## Proteins of the midgut of unfed adult female Ixodes ricinus ticks [1-214 of 428]

Midguts were dissected from unfed adult females of the castor bean tick Ixodes ricinus, taken from a pathogen-free laboratory colony, and their proteins were profiled. Before a blood meal the tick midgut is a resting organ, yet it must still control environmental bacteria that enter with drinking. The study looked for constitutively present antimicrobial molecules, such as defensins, lysozymes and GILT thiol reductases, that could act as a standing 'guard' defence.

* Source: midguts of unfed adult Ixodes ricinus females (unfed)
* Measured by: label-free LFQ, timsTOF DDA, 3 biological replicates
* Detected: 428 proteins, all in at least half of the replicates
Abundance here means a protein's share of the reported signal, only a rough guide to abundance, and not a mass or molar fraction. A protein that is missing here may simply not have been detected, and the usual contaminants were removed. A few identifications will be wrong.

id	name	share (%)	seen_in
A0A0K8RHC8	Superoxide dismutase	4.3	3/3
V5HAY7	Putative serine protease-like protein	3.7	3/3
V5HSL5	Putative histone h1-ii-1 pediculus us corporis histone h1-ii-1	2.8	3/3
ppiA	Peptidyl-prolyl cis-trans isomerase	2.4	3/3
V5HNL0	Putative secreted protein	2.3	3/3
A0A0K8RLE6	Putative fatty acid-binding protein fabp	2.3	3/3
V5HKX7	Putative death-associated protein 1	2.1	3/3
V5HFH8	Putative conserved secreted protein	2	3/3
Fer	Ferritin	1.9	3/3
A8D0K2	Dipeptidyl peptidase 1	1.7	3/3
V5ID45	Putative conserved secreted protein	1.7	3/3
V5H4F1	Putative trypsin inhibitor like cysteine rich domain protein	1.5	3/3
V5HS41	Putative tropomyosin	1.5	3/3
A0A0K8RGT3	Putative farnesoic acid o-methyltransferase	1.4	3/3
V5I1C9	Putative conserved secreted protein	1.4	3/3
A0A0K8RIY6	Putative ciboulot	1.4	3/3
V5GHJ0	Putative chitin binding peritrophin-a domain protein	1.2	3/3
A0A131Y5T9	Putative secreted protein	1.1	3/3
V5H3E8	Putative granulin	1.1	3/3
V5I1U7	Putative tropomyosin	1	3/3
V5HZT0	Putative 60s acidic ribosomal protein p1	1	3/3
A0A0K8R7L2	Putative copper chaperone atox1 aedes aegypti copper chaperone atox1	0.78	3/3
V5H237	Putative low-density lipoprotein receptor-related protein 1b	0.69	3/3
A0A0K8RAZ9	NADH dehydrogenase [ubiquinone] 1 alpha subcomplex subunit 8	0.66	3/3
V5GZA5	60S acidic ribosomal protein P2	0.65	3/3
V5HGY8	Putative alpha crystallins	0.64	3/3
V5HCT7	Putative grp-3 498 glycine rich family	0.63	3/3
A0A0K8REA0	Putative cathepsin l-like cysteine proteinase b	0.61	3/3
A0A0K8RAB8	Putative histone h1	0.59	3/3
A0A0K8RB29	ATP synthase subunit d, mitochondrial	0.58	3/3
A0A131Y3G2	Cytochrome c oxidase subunit 5A, mitochondrial	0.57	3/3
A0A090X8N8	Glutathione peroxidase	0.54	3/3
V5H0R1	Putative ml domain protein	0.52	3/3
V5H3Q0	Uncharacterized protein	0.5	3/3
A0A0K8R9I0	Putative atp synthase h+ transporting mitochondrial f1 complex delta subunit	0.49	3/3
A0A090X7K8	Eukaryotic translation initiation factor 5A	0.49	3/3
A0A0K8RQT4	ATP synthase subunit beta	0.47	3/3
E3SS15	Defensin	0.46	3/3
V5HPP9	Putative alternative splicing factor	0.46	3/3
V5GYX8	Putative formyltetrahydrofolate dehydrogenase	0.45	3/3
V5GJA7	Putative midgut cysteine proteinase 2	0.44	3/3
A0A131YBS6	Putative myosin alkali light chain protein	0.44	3/3
V5HFD4	Putative serine protease-like protein	0.43	3/3
V5H0H2	Putative grp-3 322 glycine rich family	0.42	3/3
V5HAJ8	DAZ-associated protein 2	0.4	3/3
A0A0K8R6Q5	Putative muscle lim protein isoform a isoform	0.4	3/3
A0A090X7R7	Succinate--CoA ligase	0.39	3/3
A0A6B0V6B7	Putative tropomyosin	0.39	3/3
A0A6B0V8R0	Putative squid	0.38	3/3
A0A0K8RBJ4	Thioredoxin domain-containing protein 17	0.37	3/3
V5HJY1	Putative troponin t skeletal muscle	0.36	3/3
A0A6B0US26	Putative microplusin	0.35	3/3
A0A0K8RMV5	Putative rna-binding protein musashi/mrna cleavage and polyadenylation factor i complex	0.35	3/3
A0A6B0VC84	Putative plasminogen activator inhibitor 1 rna-binding protein	0.35	3/3
A0A0K8RC31	Putative macrophage migration inhibitory factor	0.35	3/3
A0A6B0VGB3	Putative k-similarity type rna binding protein	0.34	3/3
V5H5D1	Putative secreted protein	0.34	3/3
A0A0K8R9F2	Translationally-controlled tumor protein homolog	0.34	3/3
V5HMV9	10 kDa heat shock protein, mitochondrial	0.33	3/3
A0A2L1FDS6	Calreticulin	0.33	3/3
V5HSI0	Putative farnesoic acid o-methyltransferase	0.32	3/3
V5II49	Putative cytochrome c oxidase subunit vib isoform 1	0.32	3/3
A0A0K8RL54	Fructose-bisphosphate aldolase	0.32	3/3
A0A0K8RHY9	40S ribosomal protein S12	0.31	3/3
V5H757	Putative adult-specific rigid cuticular protein	0.31	3/3
V5ICC8	beta-N-acetylhexosaminidase	0.29	3/3
V5HJX1	Putative 60 kDa heat shock protein mitochondrial	0.29	3/3
A0A0K8RBF5	Prefoldin subunit 4	0.29	3/3
A0A131YAM8	Putative myosin regulatory light chain ef-hand protein	0.29	3/3
A0A0K8RBZ3	Putative nadh:ubiquinone oxidoreductase ndufs6/13 kDa subunit	0.28	3/3
A0A0K8RKN6	Putative hydroxyacylglutathione hydrolase	0.28	3/3
V5GJT1	Putative gyy superfamily 290 gyy family	0.27	3/3
A0A0K8RHD9	PA107	0.27	3/3
TUBB	Tubulin alpha chain	0.27	3/3
A0A131YC21	Calponin	0.27	3/3
A0A131XYL3	Putative chymotrypsin-c	0.27	3/3
A0A131XP47	Catalase	0.27	3/3
A0A131Y743	Protein quiver	0.27	3/3
V5HMU2	Putative 14-3-3 logues	0.26	3/3
A0A131Y187	Inosine-5-monophosphate dehydrogenase	0.26	3/3
A0A0K8RHH1	Putative rna-binding protein lark	0.26	3/3
A0A131XUJ4	Putative elongation factor 1-beta	0.26	3/3
A0A6B0VG42	Putative netrin axonal chemotropic factor	0.26	3/3
A0A0K8RIT3	Putative atpase inhibitor	0.25	3/3
V5I4B8	Putative myosin class i heavy chain	0.25	3/3
V5IJL0	Bifunctional purine biosynthesis protein ATIC	0.25	3/3
V5HBA7	Putative kunitz-type serine protease inhibitor 6	0.25	3/3
A0A131Y2Q3	Putative kunitz domain protein	0.24	3/3
A0A0K8R6D3	methenyltetrahydrofolate cyclohydrolase	0.24	3/3
A0A147BI33	Putative glutathione s-transferase	0.24	3/3
V5HJ06	26S proteasome non-ATPase regulatory subunit 4	0.24	3/3
A0A0K8RMJ2	Putative til domain protein	0.24	3/3
A0A0K8R849	Mitochondrial import inner membrane translocase subunit	0.24	3/3
A0A0K8RNV1	Putative til domain protein	0.23	3/3
V5HPF7	Putative cytochrome c oxidase polyprotein vb	0.23	3/3
B6V3B5	Glutathione peroxidase	0.23	3/3
A0A0K8RDX3	V-type proton ATPase subunit G	0.23	3/3
V5IHW2	Peptidyl-prolyl cis-trans isomerase	0.23	3/3
A0A0K8R485	ATP synthase subunit alpha	0.22	3/3
V5H0Y7	Putative cystatin-2	0.22	3/3
A0A0K8RA69	Putative 16 kDa thioredoxion	0.22	3/3
A0A3S6I186	Iristatin	0.21	3/3
A0A131Y476	Putative translation initiation factor 5b eif-5b	0.21	3/3
A0A0K8RM58	tRNA selenocysteine-associated protein 1	0.21	3/3
V5H924	Mialostatin	0.2	3/3
V5H1M0	ATP synthase subunit e, mitochondrial	0.2	3/3
A0A0K8RH49	Putative cuticle protein	0.2	3/3
A0A0K8RIU3	Putative heat shock 70 kDa protein 5	0.2	3/3
A0A131Y7G4	Putative secreted protein	0.2	3/3
A0A0K8RCB1	phosphopyruvate hydratase	0.2	3/3
V5IGJ0	Putative defensin 2	0.2	3/3
V5H7N7	Putative ankyrin	0.19	3/3
A0A6B0UTF6	Putative microplusin	0.19	3/3
A0A147BVC4	Putative cuticular protein analogous to peritrophins 3-e	0.19	3/3
A0A131Y9N9	Putative secreted protein	0.19	3/3
A0A0K8R9H1	Putative heat shock cognate 70 isoform 1	0.19	3/3
A0A0K8RK42	Putative ciboulot	0.18	3/3
V5IEY6	Putative erythrocyte membrane protein 1	0.18	3/3
V5IJP4	Putative nuclease sensitive element-binding protein	0.18	3/3
V5H3J1	Putative secreted protein	0.18	3/3
V5IJW4	Putative selenophosphate synthetase	0.18	3/3
A0A147BUI6	Putative aminopeptidase	0.18	3/3
A0A0K8RRK3	Putative prosaposin	0.17	3/3
V5HHH1	40S ribosomal protein SA	0.17	3/3
A0A0K8R2W1	Putative phosphatidylethanolamine-binding protein 1	0.17	3/3
GST1	Heme-inducible glutathione S-transferase	0.17	3/3
V5I3C9	Putative myosin class v heavy chain	0.17	3/3
V5IEK9	Putative secreted protein	0.16	3/3
A0A0K8RLA4	Putative translation initiation inhibitor	0.16	3/3
A0A131XNF3	Putative mitochondrial-processing peptidase subunit beta	0.16	3/3
V5HF31	Acireductone dioxygenase	0.15	3/3
A0A0K8RNS1	Putative thioredoxin-like protein	0.15	3/3
V5HFF9	Putative heat shock protein	0.15	3/3
V5H4R6	Putative myosin regulatory light chain ef-hand protein superfamily	0.15	3/3
A0A131XUM8	RRM domain-containing protein	0.15	3/3
V5HES7	Putative hu li tai shao	0.15	3/3
A0A131Y8R2	Putative neural cell adhesion molecule l1	0.15	3/3
V5HQ82	Putative tho complex subunit 4	0.15	3/3
A0A131XZG4	Moesin/ezrin/radixin homolog 1	0.14	3/3
V5HNY8	Putative mam domain protein	0.14	3/3
A0A0K8RDN7	Putative differentiation-related protein	0.14	3/3
A0A0K8RBZ0	Putative secreted protein	0.14	3/3
A0A131Y5V6	Putative cytoplasmic cystatin	0.14	3/3
A0A0K8RHU7	Protein MIX23	0.14	3/3
GAPDH	Glyceraldehyde-3-phosphate dehydrogenase	0.14	3/3
A0A131XZX2	Putative ca2+-binding protein regucalcin/smp30	0.13	3/3
V5IK07	Putative serine/arginine-rich splicing factor 2a	0.13	3/3
A0A0K8RJQ6	Putative transcription factor mbf1	0.13	3/3
V5HHG8	Putative 40s ribosomal protein s30	0.13	3/3
A0A147BV67	Putative glycine rich protein	0.12	3/3
V5ICJ0	Putative neurogenic locus notch log protein 2	0.12	3/3
A0A6B0VB57	Putative secreted protein	0.12	3/3
V5HP29	F-actin-capping protein subunit alpha	0.12	3/3
A0A147BVM6	Sodium/potassium-transporting ATPase subunit alpha	0.12	3/3
V5HCL8	Putative secreted protein	0.12	3/3
A0A0K8R549	NADH dehydrogenase [ubiquinone] iron-sulfur protein 5	0.12	3/3
A0A131Y497	Putative rna polymerase sigma factor	0.12	3/3
A0A090XDF4	Putative glycine-rich secreted protein 95	0.12	3/3
A0A0K8RGA7	Putative dorsal switch protein 1	0.12	3/3
A0A0K8R9L3	Putative 60s ribosomal protein l24	0.12	3/3
V5ICQ8	Putative substrate adhesion-dependent cell spreading	0.12	3/3
V5IF43	Putative lamin	0.11	3/3
V5HCK7	Putative cathepsin d	0.11	3/3
V5GM35	Calsequestrin	0.11	3/3
cyst1	Putative cystatin	0.11	3/3
A0A131XVM5	Putative dihydroorotase	0.11	3/3
V5HFC1	Putative complement component 1	0.11	3/3
A0A0K8RJ68	Putative medium-chain acyl-coa dehydrogenase	0.11	3/3
A0A131Y086	GTP-binding nuclear protein	0.11	3/3
V5I2X9	Putative cathepsin b	0.11	3/3
V5HC54	Putative beta-spectrin	0.11	3/3
V5H035	Putative cellular response to hypoxia	0.11	3/3
V5GZ45	Putative heparan sulfate proteoglycan 2	0.11	3/3
A0A131Y1K7	NADH dehydrogenase [ubiquinone] 1 alpha subcomplex subunit 7	0.11	3/3
V5HY24	Eukaryotic translation initiation factor 4H	0.11	3/3
A0A0K8RIK6	Putative heat shock 70 kDa protein	0.11	3/3
A0A0K8R8C9	Cytochrome b-c1 complex subunit 6	0.11	3/3
A0A0K8RHK5	Putative calmodulin	0.1	3/3
A0A0K8RGE6	Putative conserved secreted protein	0.1	3/3
V5I5E9	Putative vesicle-associated membrane protein/synaptobrevin-binding protein	0.1	3/3
A0A090X949	Putative mediator of rna polymerase ii transcription subunit 26	0.099	3/3
A0A0K8R368	NADH dehydrogenase [ubiquinone] iron-sulfur protein 4, mitochondrial	0.098	3/3
A0A6B0VFB5	Putative ca2+-binding actin-bundling protein	0.098	3/3
A0A131XWM9	Putative heat shock protein	0.098	3/3
V5HF90	Putative alternative splicing factor	0.098	3/3
A0A6B0VI09	Putative netrin axonal chemotropic factor	0.097	3/3
A0A131Y447	Profilin	0.096	3/3
V5HBZ0	Transcription factor BTF3	0.095	3/3
A0A131XZU4	Putative rna-binding protein musashi	0.095	3/3
V5HPS8	Putative actin-binding lim zn-finger protein limatin involved in axon guidance	0.093	3/3
V5HVY0	Putative transcription factor nfat subunit nf90	0.093	3/3
V5I185	Uncharacterized protein	0.093	3/3
V5HXI6	Putative nucleolar and coiled-body phosphoprotein 1	0.093	3/3
A0A0K8RRY2	Ragulator complex protein LAMTOR1	0.091	3/3
A0A131Y2B4	Prohibitin	0.091	3/3
V5I347	Putative na+/h+ exchange regulatory cofactor nhe-rf1-like protein	0.09	3/3
A0A131XWC4	Clathrin light chain	0.09	3/3
A0A0K8RJV4	Protein disulfide-isomerase	0.089	3/3
V5HC09	Protein CDV3 homolog	0.088	3/3
A0A131Y8Y7	Ubiquitin carboxyl-terminal hydrolase	0.087	3/3
V5HK86	Putative glutathione s-transferase	0.087	3/3
A0A131Y1M2	peptidylprolyl isomerase	0.086	3/3
EF1alpha	Elongation factor 1-alpha	0.085	3/3
V5ICX2	Putative nidogen	0.085	3/3
A0A0K8RHA6	Low molecular weight phosphotyrosine protein phosphatase	0.085	3/3
A0A131XVD3	Putative m20 peptidase aminoacylase 1-like protein 2	0.085	3/3
A0A090XFE3	Putative cell wall integrity and stress response component	0.085	3/3
A0A0K8RBW6	Putative ubiquitin-conjugating enzyme e2	0.083	3/3
A0A0K8RHF0	Proteasome subunit alpha type	0.082	3/3
A0A6B0VB44	Putative rna-binding protein	0.081	2/3
V5HCH2	Putative cell-matrix adhesion	0.081	3/3
A0A0K8R7J5	Putative alkyl hydroperoxide reductase thiol specific antioxidant	0.08	3/3
V5HHJ9	Glutamine synthetase	0.079	3/3
V5HBP8	Putative vesicle-associated membrane protein 1 vamp-1 synaptobrevin-1 isoform 2 ciona intestinalis	0.079	3/3

Digestive enzymes of the tick gut rank high, including dipeptidyl peptidase 1, a cathepsin L-like cysteine proteinase and midgut cysteine proteinase 2, alongside ferritin, which ticks use to store iron. A midgut defensin is detectable even without feeding or infection. Tropomyosins, calponin and a myosin light chain probably come from the muscle layer that surrounds the gut. Values are each protein's share of the total measured signal, not absolute amounts.